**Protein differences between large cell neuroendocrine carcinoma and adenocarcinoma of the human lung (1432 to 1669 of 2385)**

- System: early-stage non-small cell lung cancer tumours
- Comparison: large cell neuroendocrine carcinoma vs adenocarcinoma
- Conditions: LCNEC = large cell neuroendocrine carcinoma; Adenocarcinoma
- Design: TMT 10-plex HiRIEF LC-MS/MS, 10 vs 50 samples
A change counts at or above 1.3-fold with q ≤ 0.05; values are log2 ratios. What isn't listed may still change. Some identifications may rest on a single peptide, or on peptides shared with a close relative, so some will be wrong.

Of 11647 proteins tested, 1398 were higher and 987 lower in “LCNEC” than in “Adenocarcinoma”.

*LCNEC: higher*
- LSM14B Protein LSM14 homolog B | +0.6, 10/10 agree
- TRA2B Transformer-2 protein homolog beta | +0.6, 9/10 agree
- SCNN1A sodium channel epithelial 1 alpha subunit | +0.6, 7/8 agree
- TUBD1 Tubulin delta chain | +0.6, 7/7 agree
- HACE1 E3 ubiquitin-protein ligase HACE1 | +0.6, 10/10 agree
- ATG4B Cysteine protease ATG4B | +0.6, 10/10 agree
- ERCC6L DNA excision repair protein ERCC-6-like | +0.6, 9/10 agree
- STK33 Serine/threonine-protein kinase 33 | +0.6, 8/10 agree
- ZNF24 Zinc finger protein 24 | +0.6, 10/10 agree
- SRSF9 Serine/arginine-rich splicing factor 9 | +0.6, 10/10 agree
- DEK DEK proto-oncogene | +0.6, 8/10 agree
- TTI1 TELO2-interacting protein 1 homolog | +0.6, 10/10 agree
- CELF1 CUGBP Elav-like family member 1 | +0.6, 10/10 agree
- RBBP7 Histone-binding protein RBBP7 | +0.6, 10/10 agree
- PIAS4 E3 SUMO-protein ligase PIAS4 | +0.6, 10/10 agree
- CDK19 Cyclin-dependent kinase 19 | +0.6, 10/10 agree
- ZMYM4 Zinc finger MYM-type protein 4 | +0.6, 9/10 agree
- ETV6 Transcription factor ETV6 | +0.6, 10/10 agree
- MLLT3 Protein AF-9 | +0.6, 7/7 agree
- TNPO2 Transportin-2 | +0.6, 10/10 agree
- RCOR3 REST corepressor 3 | +0.6, 10/10 agree
- ZNF672 Zinc finger protein 672 | +0.6, 9/9 agree
- UBA2 SUMO-activating enzyme subunit 2 | +0.6, 10/10 agree
- GGH Gamma-glutamyl hydrolase | +0.6, 9/10 agree
- CCNT1 Cyclin-T1 | +0.6, 10/10 agree
- SEC61A2 Sec61 translocon alpha 2 subunit | +0.6, 5/5 agree
- ZNF101 Zinc finger protein 101 | +0.6, 8/9 agree
- ARK2N Protein ARK2N | +0.6, 7/8 agree
- TAF9B Transcription initiation factor TFIID subunit 9B | +0.6, 8/8 agree
- YEATS4 YEATS domain-containing protein 4 | +0.6, 10/10 agree
- TTI2 TELO2 interacting protein 2 | +0.6, 10/10 agree
- ATAT1 Alpha-tubulin N-acetyltransferase 1 | +0.6, 9/10 agree
- ACOT7 Cytosolic acyl coenzyme A thioester hydrolase | +0.6, 10/10 agree
- PAIP1 Polyadenylate-binding protein-interacting protein 1 | +0.6, 10/10 agree
- DLL4 Delta-like protein 4 | +0.6, 8/9 agree
- SMARCA5 SWI/SNF-related matrix-associated actin-dependent regulator of chromatin subfamily A member 5 | +0.6, 10/10 agree
- HYLS1 Centriolar and ciliogenesis-associated protein HYLS1 | +0.6, 10/10 agree
- UGT8 2-hydroxyacylsphingosine 1-beta-galactosyltransferase | +0.6, 9/10 agree
- DIAPH3 Protein diaphanous homolog 3 | +0.6, 9/10 agree
- H1-5 Histone H1.5 | +0.6, 8/10 agree
- UBE2E3 Ubiquitin-conjugating enzyme E2 E3 | +0.6, 10/10 agree
- MAU2 MAU2 chromatid cohesion factor homolog | +0.6, 10/10 agree
- SAE1 SUMO-activating enzyme subunit 1 | +0.6, 10/10 agree
- DNAJC9 DnaJ homolog subfamily C member 9 | +0.6, 10/10 agree
- OVOL2 Transcription factor Ovo-like 2 | +0.6, 8/10 agree
- SYT11 Synaptotagmin-11 | +0.6, 6/7 agree
- THAP9 DNA transposase THAP9 | +0.6, 6/6 agree
- SRSF4 Serine/arginine-rich splicing factor 4 | +0.6, 10/10 agree
- NCBP2 Nuclear cap-binding protein subunit 2 | +0.6, 10/10 agree
- PUS7L Pseudouridylate synthase PUS7L | +0.6, 8/10 agree
- TUSC3 tumor suppressor candidate 3 | +0.6, 9/10 agree
- NFE2L1 nuclear factor, erythroid 2 like 1 | +0.6, 6/6 agree
- SPIN1 Spindlin-1 | +0.6, 9/10 agree
- RAD51 DNA repair protein RAD51 homolog 1 | +0.6, 9/9 agree
- RAD51C RAD51 paralog C | +0.6, 9/9 agree
- RFC1 Replication factor C subunit 1 | +0.6, 10/10 agree
- LIN7A Protein lin-7 homolog A | +0.6, 9/10 agree
- N4BP2 NEDD4-binding protein 2 | +0.6, 10/10 agree
- ING1 Inhibitor of growth protein 1 | +0.6, 10/10 agree
- ZNF644 Zinc finger protein 644 | +0.6, 10/10 agree
- POLD1 DNA polymerase delta catalytic subunit | +0.6, 9/10 agree
- FRG1 Protein FRG1 | +0.6, 10/10 agree
- NLK nemo like kinase | +0.6, 9/9 agree
- RMI2 RecQ-mediated genome instability protein 2 | +0.6, 6/7 agree
- UBE2C Ubiquitin-conjugating enzyme E2 C | +0.6, 7/10 agree
- KDM4B lysine demethylase 4B | +0.6, 9/10 agree
- PCLAF PCNA clamp associated factor | +0.6, 5/6 agree
- CSE1L Exportin-2 | +0.6, 10/10 agree
- RFC2 Replication factor C subunit 2 | +0.6, 10/10 agree
- DCDC2 Doublecortin domain-containing protein 2 | +0.6, 9/9 agree
- NEDD1 Protein NEDD1 | +0.6, 10/10 agree
- CHTF18 Chromosome transmission fidelity protein 18 homolog | +0.6, 10/10 agree
- STEEP1 STING ER exit protein | +0.6, 10/10 agree
- ZNF451 E3 SUMO-protein ligase ZNF451 | +0.6, 10/10 agree
- FBXL14 F-box/LRR-repeat protein 14 | +0.6, 5/5 agree
- SBNO1 Protein strawberry notch homolog 1 | +0.6, 10/10 agree
- C19orf47 Uncharacterized protein C19orf47 | +0.6, 10/10 agree
- ZNF445 Zinc finger protein 445 | +0.6, 8/9 agree
- FBRSL1 Fibrosin-1-like protein | +0.6, 10/10 agree
- ZSCAN12 Zinc finger and SCAN domain-containing protein 12 | +0.6, 8/9 agree
- ARID1A AT-rich interactive domain-containing protein 1A | +0.6, 10/10 agree
- FAM200C Protein FAM200C | +0.6, 10/10 agree
- DAXX Death domain-associated protein 6 | +0.6, 9/10 agree
- MSI2 RNA-binding protein Musashi homolog 2 | +0.6, 10/10 agree
- CENPV Centromere protein V | +0.6, 9/10 agree
- CNTLN Centlein | +0.6, 7/8 agree
- TRMT6 tRNA (adenine(58)-N(1))-methyltransferase non-catalytic subunit TRM6 | +0.6, 9/10 agree
- LIG3 DNA ligase 3 | +0.6, 9/10 agree
- SMS Spermine synthase | +0.6, 10/10 agree
- ATRX Transcriptional regulator ATRX | +0.6, 8/10 agree
- UBR5 E3 ubiquitin-protein ligase UBR5 | +0.6, 10/10 agree
- HNRNPA0 Heterogeneous nuclear ribonucleoprotein A0 | +0.6, 9/10 agree
- DYNC2I2 Cytoplasmic dynein 2 intermediate chain 2 | +0.6, 8/10 agree
- ZFP82 Zinc finger protein 82 homolog | +0.6, 6/8 agree
- RCOR1 REST corepressor 1 | +0.6, 9/10 agree
- PLEKHG5 Pleckstrin homology domain-containing family G member 5 | +0.6, 7/10 agree
- ZNF3 Zinc finger protein 3 | +0.6, 9/10 agree
- MCM8 DNA helicase MCM8 | +0.6, 5/5 agree
- CHERP Calcium homeostasis endoplasmic reticulum protein | +0.6, 9/10 agree
- IQCB1 IQ calmodulin-binding motif-containing protein 1 | +0.6, 10/10 agree
- SLC7A1 High affinity cationic amino acid transporter 1 | +0.6, 10/10 agree
- PDS5B Sister chromatid cohesion protein PDS5 homolog B | +0.6, 10/10 agree
- MLLT1 Protein ENL | +0.6, 10/10 agree
- SMAD4 SMAD family member 4 | +0.6, 10/10 agree
- GTF2F1 General transcription factor IIF subunit 1 | +0.6, 8/10 agree
- RAB3IP Rab-3A-interacting protein | +0.6, 9/10 agree
- NFKBIL1 NF-kappa-B inhibitor-like protein 1 | +0.6, 10/10 agree
- ZBED4 Zinc finger BED domain-containing protein 4 | +0.6, 10/10 agree
- TSPYL4 Testis-specific Y-encoded-like protein 4 | +0.6, 9/9 agree
- PKNOX1 Homeobox protein PKNOX1 | +0.6, 10/10 agree
- AKAP8L A-kinase anchor protein 8-like | +0.6, 9/10 agree
- CASP2 Caspase-2 | +0.6, 10/10 agree
- PDCD6IP Programmed cell death 6-interacting protein | +0.6, 7/7 agree
- SLFN11 Schlafen family member 11 | +0.6, 10/10 agree
- ASH2L Set1/Ash2 histone methyltransferase complex subunit ASH2 | +0.6, 10/10 agree
- MSL2 E3 ubiquitin-protein ligase MSL2 | +0.6, 10/10 agree
- ZMYM1 Zinc finger MYM-type protein 1 | +0.6, 10/10 agree
- PHC2 polyhomeotic homolog 2 | +0.6, 9/10 agree
- GSE1 Genetic suppressor element 1 | +0.6, 10/10 agree

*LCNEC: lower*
- SMCO3 Single-pass membrane and coiled-coil domain-containing protein 3 | -0.4, 10/10 agree
- CDH1 Cadherin-1 | -0.4, 8/10 agree
- FLVCR2 Choline/ethanolamine transporter FLVCR2 | -0.4, 8/10 agree
- SYTL1 Synaptotagmin-like protein 1 | -0.4, 10/10 agree
- CNRIP1 CB1 cannabinoid receptor-interacting protein 1 | -0.4, 9/10 agree
- NFKBIA NF-kappa-B inhibitor alpha | -0.4, 10/10 agree
- COMT Catechol O-methyltransferase | -0.4, 9/10 agree
- PTPRE Receptor-type tyrosine-protein phosphatase epsilon | -0.4, 9/10 agree
- GGT5 Glutathione hydrolase 5 proenzyme | -0.4, 10/10 agree
- NDUFAF2 NADH dehydrogenase [ubiquinone] 1 alpha subcomplex assembly factor 2 | -0.4, 10/10 agree
- CHST15 Carbohydrate sulfotransferase 15 | -0.4, 9/10 agree
- B3GNT9 UDP-GlcNAc:betaGal beta-1,3-N-acetylglucosaminyltransferase 9 | -0.4, 8/10 agree
- IFNGR1 interferon gamma receptor 1 | -0.4, 9/10 agree
- TNFSF10 Tumor necrosis factor ligand superfamily member 10 | -0.4, 9/10 agree
- BRI3 Membrane protein BRI3 | -0.4, 9/10 agree
- H6PD GDH/6PGL endoplasmic bifunctional protein | -0.4, 10/10 agree
- SIRPB2 Signal-regulatory protein beta-2 | -0.4, 7/7 agree
- DHRS7B dehydrogenase/reductase 7B | -0.4, 10/10 agree
- NFKB1 Nuclear factor NF-kappa-B p105 subunit | -0.4, 9/10 agree
- ALDH7A1 Alpha-aminoadipic semialdehyde dehydrogenase | -0.4, 9/10 agree
- Mgu Uroporphyrinogen-III synthase | -0.4, 9/10 agree
- HOPX Homeodomain-only protein | -0.4, 9/9 agree
- S100A4 Protein S100-A4 | -0.4, 10/10 agree
- RASGRF2 Ras-specific guanine nucleotide-releasing factor 2 | -0.4, 9/10 agree
- CCDC32 coiled-coil domain containing 32 | -0.4, 8/8 agree
- ENSP00000437122.1 CD59 glycoprotein | -0.4, 10/10 agree
- CXCL16 C-X-C motif chemokine 16 | -0.4, 9/10 agree
- RBM43 RNA-binding protein 43 | -0.4, 10/10 agree
- THNSL2 Threonine synthase-like 2 | -0.4, 8/10 agree
- TMEM135 Transmembrane protein 135 | -0.4, 9/10 agree
- STAT6 Signal transducer and activator of transcription 6 | -0.4, 10/10 agree
- RABAC1 Rab acceptor 1 | -0.4, 10/10 agree
- RBPMS RNA-binding protein with multiple splicing | -0.4, 8/10 agree
- EVC EvC complex member EVC | -0.4, 6/6 agree
- PHKA1 Phosphorylase b kinase regulatory subunit alpha, skeletal muscle isoform | -0.4, 10/10 agree
- SULT1A1 Sulfotransferase 1A1 | -0.4, 7/9 agree
- HEBP1 Heme-binding protein 1 | -0.4, 10/10 agree
- PDZD2 PDZ domain-containing protein 2 | -0.4, 9/10 agree
- EDNRA Endothelin-1 receptor | -0.4, 9/10 agree
- CD82 CD82 antigen | -0.4, 10/10 agree
- C16orf86 Uncharacterized protein C16orf86 | -0.4, 6/8 agree
- PRKG1 protein kinase, cGMP-dependent, type I | -0.4, 10/10 agree
- FGD6 FYVE, RhoGEF and PH domain-containing protein 6 | -0.4, 9/10 agree
- IGSF6 Immunoglobulin superfamily member 6 | -0.4, 8/9 agree
- TCIRG1 V-type proton ATPase 116 kDa subunit a 3 | -0.4, 9/10 agree
- RHOC ras homolog family member C | -0.4, 10/10 agree
- DHRS7 Dehydrogenase/reductase SDR family member 7 | -0.4, 10/10 agree
- RETSAT All-trans-retinol 13,14-reductase | -0.4, 10/10 agree
- RILP Rab-interacting lysosomal protein | -0.4, 9/10 agree
- GNG12 Guanine nucleotide-binding protein G(I)/G(S)/G(O) subunit gamma-12 | -0.4, 10/10 agree
- PRKCZ Protein kinase C zeta type | -0.4, 9/10 agree
- SEMA4B Semaphorin-4B | -0.4, 10/10 agree
- DAPK2 Death-associated protein kinase 2 | -0.4, 8/10 agree
- RRBP1 Ribosome-binding protein 1 | -0.4, 8/10 agree
- NIBAN2 Protein Niban 2 | -0.4, 10/10 agree
- DOK1 Docking protein 1 | -0.4, 9/10 agree
- CD58 Lymphocyte function-associated antigen 3 | -0.4, 10/10 agree
- KIF16B kinesin family member 16B | -0.4, 6/7 agree
- PCYOX1 Prenylcysteine oxidase 1 | -0.4, 10/10 agree
- SLC16A3 Monocarboxylate transporter 4 | -0.4, 9/10 agree
- SHC1 SHC-transforming protein 1 | -0.4, 10/10 agree
- SLC30A1 Proton-coupled zinc antiporter SLC30A1 | -0.4, 10/10 agree
- PTER N-acetyltaurine hydrolase | -0.4, 9/10 agree
- ALDH6A1 Methylmalonate-semialdehyde/malonate-semialdehyde dehydrogenase [acylating], mitochondrial | -0.4, 8/10 agree
- GSR Glutathione reductase, mitochondrial | -0.4, 9/10 agree
- TRIM47 E3 ubiquitin-protein ligase TRIM47 | -0.4, 10/10 agree
- SLC8B1 solute carrier family 8 member B1 | -0.4, 10/10 agree
- RNASET2 ribonuclease T2 | -0.4, 9/10 agree
- FGGY FGGY carbohydrate kinase domain containing | -0.4, 10/10 agree
- GORAB RAB6-interacting golgin | -0.4, 9/10 agree
- FUT8 Alpha-(1,6)-fucosyltransferase | -0.4, 9/10 agree
- GALNT11 Polypeptide N-acetylgalactosaminyltransferase 11 | -0.4, 9/10 agree
- MYLK Myosin light chain kinase, smooth muscle | -0.4, 9/10 agree
- SPPL2A signal peptide peptidase like 2A | -0.4, 9/10 agree
- SNX18 Sorting nexin-18 | -0.4, 10/10 agree
- NAPEPLD N-acyl-phosphatidylethanolamine-hydrolyzing phospholipase D | -0.4, 10/10 agree
- HADHB Trifunctional enzyme subunit beta, mitochondrial | -0.4, 10/10 agree
- MBOAT7 Membrane-bound acylglycerophosphatidylinositol O-acyltransferase MBOAT7 | -0.4, 9/10 agree
- MSR1 macrophage scavenger receptor 1 | -0.4, 9/10 agree
- ALDH18A1 Delta-1-pyrroline-5-carboxylate synthase | -0.4, 10/10 agree
- ARHGEF3 Rho guanine nucleotide exchange factor 3 | -0.4, 9/10 agree
- DUSP3 Dual specificity protein phosphatase 3 | -0.4, 10/10 agree
- RASGRP4 RAS guanyl-releasing protein 4 | -0.4, 10/10 agree
- FMO4 Dimethylaniline monooxygenase [N-oxide-forming] 4 | -0.4, 8/10 agree
- ABHD14B Putative protein-lysine deacylase ABHD14B | -0.4, 10/10 agree
- UXS1 UDP-glucuronic acid decarboxylase 1 | -0.4, 10/10 agree
- FXYD3 FXYD domain-containing ion transport regulator 3 | -0.4, 10/10 agree
- CPEB2 cytoplasmic polyadenylation element binding protein 2 | -0.4, 9/10 agree
- FIS1 Mitochondrial fission 1 protein | -0.4, 10/10 agree
- NEXN nexilin F-actin binding protein | -0.4, 10/10 agree
- COX20 Cytochrome c oxidase assembly protein COX20, mitochondrial | -0.4, 10/10 agree
- HDAC10 histone deacetylase 10 | -0.4, 10/10 agree
- TGM2 Protein-glutamine gamma-glutamyltransferase 2 | -0.4, 9/10 agree
- TXNDC17 Thioredoxin domain-containing protein 17 | -0.4, 10/10 agree
- PACSIN3 Protein kinase C and casein kinase substrate in neurons protein 3 | -0.4, 9/10 agree
- SPRED1 Sprouty-related, EVH1 domain-containing protein 1 | -0.4, 8/9 agree
- ARAP2 Arf-GAP with Rho-GAP domain, ANK repeat and PH domain-containing protein 2 | -0.4, 10/10 agree
- AGTRAP Type-1 angiotensin II receptor-associated protein | -0.4, 8/8 agree
- MILR1 Allergin-1 | -0.4, 8/10 agree
- CPQ Carboxypeptidase Q | -0.4, 9/10 agree
- STOM Stomatin | -0.4, 9/10 agree
- TMPPE Transmembrane protein with metallophosphoesterase domain | -0.4, 9/10 agree
- SLCO2B1 Solute carrier organic anion transporter family member 2B1 | -0.4, 7/10 agree
- EHD1 EH domain-containing protein 1 | -0.4, 9/10 agree
- ACOT9 Acyl-coenzyme A thioesterase 9, mitochondrial | -0.4, 9/10 agree
- ACSS2 Acetyl-coenzyme A synthetase, cytoplasmic | -0.4, 9/10 agree
- GHDC GH3 domain-containing protein | -0.4, 9/10 agree
- TPRN Taperin | -0.4, 10/10 agree
- RAB11FIP2 Rab11 family-interacting protein 2 | -0.4, 9/10 agree
- TRIP10 Cdc42-interacting protein 4 | -0.4, 10/10 agree
- FHL3 Four and a half LIM domains protein 3 | -0.4, 7/10 agree
- TMC5 Transmembrane channel-like protein 5 | -0.4, 8/10 agree
- CLINT1 Clathrin interactor 1 | -0.4, 8/10 agree
- GM2A Ganglioside GM2 activator | -0.4, 9/10 agree
- TNS1 tensin 1 | -0.4, 9/10 agree
- FAM107B Protein FAM107B | -0.4, 8/10 agree
- ECHDC1 Ethylmalonyl-CoA decarboxylase | -0.4, 9/10 agree
- HIBCH 3-hydroxyisobutyryl-CoA hydrolase, mitochondrial | -0.4, 10/10 agree
- RFNG Beta-1,3-N-acetylglucosaminyltransferase radical fringe | -0.4, 8/8 agree